**Hordeum vulgare A0A287EKE6 (Uncharacterized protein)**

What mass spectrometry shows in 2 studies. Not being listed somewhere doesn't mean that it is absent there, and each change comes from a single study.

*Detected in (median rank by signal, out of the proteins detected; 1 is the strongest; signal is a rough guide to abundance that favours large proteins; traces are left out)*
- root — no. 240 of 1900 (1 study)
- root tip — no. 740 of 3900 (1 study)
- shoot — no. 600 of 1800 (1 study)

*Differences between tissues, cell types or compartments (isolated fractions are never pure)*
- Hordeum vulgare | shoot vs root, untreated | 2.7x lower (n=3)